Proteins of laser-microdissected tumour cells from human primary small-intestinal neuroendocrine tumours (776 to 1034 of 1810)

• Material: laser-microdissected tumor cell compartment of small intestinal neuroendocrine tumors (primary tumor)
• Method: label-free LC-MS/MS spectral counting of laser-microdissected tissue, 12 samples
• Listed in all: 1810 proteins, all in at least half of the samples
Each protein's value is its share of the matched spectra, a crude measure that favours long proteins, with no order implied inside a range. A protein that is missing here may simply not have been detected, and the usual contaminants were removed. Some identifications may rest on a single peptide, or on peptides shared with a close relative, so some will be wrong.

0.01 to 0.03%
Acyl-coenzyme A thioesterase 2, mitochondrial (ACOT2/ACOT1); Alpha-centractin (ACTR1A); Alpha-adducin (ADD1); Gamma-adducin (ADD3); Neuroblast differentiation-associated protein AHNAK (AHNAK); AH receptor-interacting protein (AIP); Adenylate kinase 2, mitochondrial (AK2); Aldo-keto reductase family 1 member C3 (AKR1C3/AKR1C1); Delta-aminolevulinic acid dehydratase (ALAD).
Methylmalonate-semialdehyde/malonate-semialdehyde dehydrogenase [acylating], mitochondrial (ALDH6A1); AP-1 complex subunit beta-1 (AP1B1); Adipocyte plasma membrane-associated protein (APMAP); Adenine phosphoribosyltransferase (APRT); Actin-related protein 2/3 complex subunit 1A (ARPC1A); Actin-related protein 2/3 complex subunit 1B (ARPC1B); Actin-related protein 2/3 complex subunit 4 (ARPC4); Arylsulfatase A (ARSA); ATP synthase F(1) complex subunit delta, mitochondrial (ATP5F1D).
ATP synthase peripheral stalk subunit d, mitochondrial (ATP5PD); ATP synthase peripheral stalk subunit F6, mitochondrial (ATP5PF); V-type proton ATPase subunit d 1 (ATP6V0D1); V-type proton ATPase subunit D (ATP6V1D); V-type proton ATPase subunit G 1 (ATP6V1G1); Phospholipid-transporting ATPase IA (ATP8A1); Beta-2-microglobulin (B2M); Large proline-rich protein BAG6 (BAG6); D-beta-hydroxybutyrate dehydrogenase, mitochondrial (BDH1).
BolA-like protein 2 (BOLA2); BLOC-1-related complex subunit 6 (BORCS6); Multifunctional protein CAD (CAD); Calbindin (CALB1); F-actin-capping protein subunit alpha-2 (CAPZA2); Catalase (CAT); Carbonyl reductase [NADPH] 3 (CBR3); Cell division cycle and apoptosis regulator protein 1 (CCAR1); Cadherin-6 (CDH6).
Chromodomain-helicase-DNA-binding protein 4 (CHD4/CHD5); Chromatin target of PRMT1 protein (CHTOP); Clathrin light chain A (CLTA); Clathrin light chain B (CLTB); N-acylneuraminate cytidylyltransferase (CMAS); Carboxymethylenebutenolidase homolog (CMBL); Protein canopy homolog 2 (CNPY2); Bifunctional coenzyme A synthase (COASY); Coatomer subunit epsilon (COPE).
COP9 signalosome complex subunit 4 (COPS4); Coronin-1B (CORO1B); Cytochrome c oxidase subunit 5A, mitochondrial (COX5A); Cleavage and polyadenylation specificity factor subunit 1 (CPSF1); Cleavage and polyadenylation specificity factor subunit 6 (CPSF6); Cleavage and polyadenylation specificity factor subunit 7 (CPSF7); Cysteine-rich protein 2 (CRIP2); Ketimine reductase mu-crystallin (CRYM); Exportin-2 (CSE1L).
Catenin alpha-1 (CTNNA1); Cathepsin Z (CTSZ); NADH-cytochrome b5 reductase 1 (CYB5R1); Cytochrome c (CYCS); Cytoplasmic FMR1-interacting protein 1 (CYFIP1); m7GpppX diphosphatase (DCPS); N(G),N(G)-dimethylarginine dimethylaminohydrolase 1 (DDAH1); Probable ATP-dependent RNA helicase DDX46 (DDX46); Density-regulated protein (DENR).
Deoxyribose-phosphate aldolase (DERA); Dehydrogenase/reductase SDR family member 7 (DHRS7); Diablo IAP-binding mitochondrial protein (DIABLO); DmX-like protein 2 (DMXL2); Aspartyl aminopeptidase (DNPEP); Destrin (DSTN); Enoyl-CoA delta isomerase 2 (ECI2); 116 kDa U5 small nuclear ribonucleoprotein component (EFTUD2); Eukaryotic translation initiation factor 4E (EIF4E).
Eukaryotic translation initiation factor 4 gamma 1 (EIF4G1); Elongin-C (ELOC); Bifunctional epoxide hydrolase 2 (EPHX2); Exocyst complex component 4 (EXOC4); Protein FAM3C (FAM3C); Protein FAM98B (FAM98B); Phenylalanine--tRNA ligase alpha subunit (FARSA); Phenylalanine--tRNA ligase beta subunit (FARSB); Fatty acid synthase (FASN).
RNA 2'-O-methyltransferase FBLL1 (FBLL1); Four and a half LIM domains protein 1 (FHL1); Peptidyl-prolyl cis-trans isomerase FKBP1A (FKBP1A); Flotillin-1 (FLOT1); RNA-binding protein FXR1 (FXR1); RNA-binding protein FXR2 (FXR2); Glutamine amidotransferase-like class 1 domain-containing protein 3, mitochondrial (GATD3); Glutamine--fructose-6-phosphate aminotransferase [isomerizing] 1 (GFPT1); Beta-galactosidase (GLB1).
Mannose-1-phosphate guanylyltransferase regulatory subunit alpha (GMPPA); Guanine nucleotide-binding protein G(s) subunit alpha isoforms XLas (GNAS); Golgin subfamily A member 2 (GOLGA2); Gelsolin (GSN); Glutathione S-transferase P (GSTP1); Histone H1.5 (H1-5); 3-hydroxyanthranilate 3,4-dioxygenase (HAAO); Host cell factor 1 (HCFC1); Heme-binding protein 1 (HEBP1).
Heme-binding protein 2 (HEBP2); Protein HID1 (HID1); Adenosine 5'-monophosphoramidase HINT2 (HINT2); Heterogeneous nuclear ribonucleoprotein A/B (HNRNPAB); Heterogeneous nuclear ribonucleoprotein D-like (HNRNPDL); Hypoxanthine-guanine phosphoribosyltransferase (HPRT1); Hydroxysteroid dehydrogenase-like protein 2 (HSDL2); Heat shock 70 kDa protein 6 (HSPA6); Isocitrate dehydrogenase [NAD] subunit beta, mitochondrial (IDH3B).
Ig lambda-2 chain C regions (IGLC2); Isovaleryl-CoA dehydrogenase, mitochondrial (IVD); Lysine--tRNA ligase (KARS1); Importin subunit beta-1 (KPNB1); LIM domain and actin-binding protein 1 (LIMA1); Luc7-like protein 3 (LUC7L3); Lymphocyte antigen 75 (LY75); Alpha-mannosidase 2 (MAN2A1); Amine oxidase [flavin-containing] A (MAOA/MAOB).
Mitogen-activated protein kinase 3 (MAPK3); MAP kinase-activated protein kinase 2 (MAPKAPK2); MARCKS-related protein (MARCKSL1); Mitochondrial antiviral-signaling protein (MAVS); Membrane-bound acylglycerophosphatidylinositol O-acyltransferase MBOAT7 (MBOAT7); [F-actin]-monooxygenase MICAL1 (MICAL1); Mitotic interactor and substrate of PLK1 (MISP); Mannosyl-oligosaccharide glucosidase (MOGS); Helicase MOV-10 (MOV10).
Cytochrome c oxidase subunit 2 (MT-CO2); Mitochondrial carrier homolog 2 (MTCH2); C-1-tetrahydrofolate synthase, cytoplasmic (MTHFD1); Myelin expression factor 2 (MYEF2); MYG1 exonuclease (MYG1); Unconventional myosin-XVIIIa (MYO18A); Unconventional myosin-Ic (MYO1C); Unconventional myosin-VI (MYO6); N-acetyl-D-glucosamine kinase (NAGK).
Nucleosome assembly protein 1-like 4 (NAP1L4); NADH dehydrogenase [ubiquinone] 1 beta subcomplex subunit 10 (NDUFB10); NADH dehydrogenase [ubiquinone] iron-sulfur protein 2, mitochondrial (NDUFS2); Deaminated glutathione amidase (NIT1); Omega-amidase NIT2 (NIT2); Nucleolar protein 58 (NOP58); Neurogranin (NRGN); RNA cytosine C(5)-methyltransferase NSUN2 (NSUN2); Nucleobindin-2 (NUCB2).
Nuclear migration protein nudC (NUDC); Nuclear pore membrane glycoprotein 210 (NUP210); Nuclear pore complex protein Nup214 (NUP214); Dynamin-like GTPase OPA1, mitochondrial (OPA1); Alpha-1-acid glycoprotein 1 (ORM1); Protein kinase C and casein kinase substrate in neurons protein 2 (PACSIN2); Platelet-activating factor acetylhydrolase IB subunit beta (PAFAH1B1); Protein PAXX (PAXX); Propionyl-CoA carboxylase alpha chain, mitochondrial (PCCA).
Programmed cell death protein 10 (PDCD10); Programmed cell death protein 5 (PDCD5); Pyruvate dehydrogenase E1 component subunit alpha, somatic form, mitochondrial (PDHA1); ATP-dependent 6-phosphofructokinase, liver type (PFKL); ATP-dependent 6-phosphofructokinase, muscle type (PFKM); Peptidyl-prolyl cis-trans isomerase NIMA-interacting 1 (PIN1); Phospholipase A-2-activating protein (PLAA); Protein PML (PML); Phosphomevalonate kinase (PMVK).
Protein phosphatase 1B (PPM1B); Protein phosphatase inhibitor 2 (PPP1R2/PPP1R2B); Prolargin (PRELP); Prolyl endopeptidase (PREP); Prosaposin (PSAP); Proteasome subunit alpha type-2 (PSMA2); Proteasome subunit alpha type-4 (PSMA4); Proteasome subunit alpha type-6 (PSMA6); Proteasome subunit beta type-1 (PSMB1).
26S proteasome regulatory subunit 4 (PSMC1); 26S proteasome regulatory subunit 8 (PSMC5); 26S proteasome non-ATPase regulatory subunit 4 (PSMD4); 26S proteasome non-ATPase regulatory subunit 6 (PSMD6); Receptor-type tyrosine-protein phosphatase N2 (PTPRN2); Poly(U)-binding-splicing factor PUF60 (PUF60); Transcriptional regulator protein Pur-beta (PURB); Partner of Y14 and mago (PYM1); Sulfhydryl oxidase 1 (QSOX1).
Ras-related protein Rab-10 (RAB10); Ras-related protein Rab-3A (RAB3A); Double-strand-break repair protein rad21 homolog (RAD21); UV excision repair protein RAD23 homolog A (RAD23A); RNA-binding protein 10 (RBM10); Retinol dehydrogenase 11 (RDH11); Receptor expression-enhancing protein 5 (REEP5); Large ribosomal subunit protein uL16 (RPL10); Large ribosomal subunit protein uL22 (RPL17).
Large ribosomal subunit protein eL21 (RPL21); Large ribosomal subunit protein uL14 (RPL23); Large ribosomal subunit protein eL24 (RPL24); Large ribosomal subunit protein uL24 (RPL26/RPL26L1); Large ribosomal subunit protein eL29 (RPL29); Large ribosomal subunit protein uL6 (RPL9); Small ribosomal subunit protein uS17 (RPS11); Small ribosomal subunit protein uS8 (RPS15A); Small ribosomal subunit protein uS9 (RPS16).
Small ribosomal subunit protein uS7 (RPS5); RuvB-like 1 (RUVBL1); RuvB-like 2 (RUVBL2); Protein S100-A11 (S100A11); SUMO-activating enzyme subunit 1 (SAE1); Histone deacetylase complex subunit SAP18 (SAP18); Secretory carrier-associated membrane protein 3 (SCAMP3); Sec1 family domain-containing protein 1 (SCFD1); Selenocysteine lyase (SCLY).
Protein transport protein Sec23B (SEC23B); Alpha-1-antichymotrypsin (SERPINA3); N-sulphoglucosamine sulphohydrolase (SGSH); Small glutamine-rich tetratricopeptide repeat-containing protein alpha (SGTA); SH3 domain-binding glutamic acid-rich-like protein 3 (SH3BGRL3); Tricarboxylate transport protein, mitochondrial (SLC25A1); Electrogenic aspartate/glutamate antiporter SLC25A13, mitochondrial (SLC25A13); Solute carrier family 25 member 3 (SLC25A3); U1 small nuclear ribonucleoprotein A (SNRPA).
Small nuclear ribonucleoprotein Sm D3 (SNRPD3); NHP2-like protein 1 (SNU13); Sorbitol dehydrogenase (SORD); Proto-oncogene tyrosine-protein kinase Src (SRC); Signal recognition particle 14 kDa protein (SRP14); Serine/arginine-rich splicing factor 2 (SRSF2); Single-stranded DNA-binding protein, mitochondrial (SSBP1); E3 ubiquitin-protein ligase CHIP (STUB1); Syntaxin-3 (STX3).
Syntaxin-7 (STX7); Succinate--CoA ligase [ADP-forming] subunit beta, mitochondrial (SUCLA2); Inactive C-alpha-formylglycine-generating enzyme 2 (SUMF2); Small ubiquitin-related modifier 3 (SUMO3/SUMO2/SUMO4); Synapsin-1 (SYN1); Heterogeneous nuclear ribonucleoprotein Q (SYNCRIP); Synaptotagmin-13 (SYT13); Synaptotagmin-7 (SYT7); TATA-binding protein-associated factor 2N (TAF15).
Transgelin (TAGLN); Threonine--tRNA ligase 1, cytoplasmic (TARS1); Tight junction protein 2 (TJP2); Transmembrane emp24 domain-containing protein 2 (TMED2); Transmembrane emp24 domain-containing protein 7 (TMED7); Transmembrane protein 205 (TMEM205); Toll-interacting protein (TOLLIP); Mitochondrial import receptor subunit TOM70 (TOMM70); Torsin-1A-interacting protein 1 (TOR1AIP1).
Tropomyosin alpha-4 chain (TPM4); Tryptase beta-2 (TPSB2/TPSAB1); Thiosulfate:glutathione sulfurtransferase (TSTD1); Alpha-taxilin (TXLNA); Thioredoxin domain-containing protein 17 (TXNDC17); Thioredoxin domain-containing protein 5 (TXNDC5); SUMO-activating enzyme subunit 2 (UBA2); UBX domain-containing protein 1 (UBXN1); Ubiquitin carboxyl-terminal hydrolase isozyme L1 (UCHL1).
E3 UFM1-protein ligase 1 (UFL1); Cytochrome b-c1 complex subunit Rieske, mitochondrial (UQCRFS1); Vacuolar protein sorting-associated protein 26A (VPS26A); V-set and transmembrane domain-containing protein 2-like protein (VSTM2L); 5'-3' exoribonuclease 2 (XRN2); Zinc finger RNA-binding protein (ZFR); Zinc finger protein 512 (ZNF512).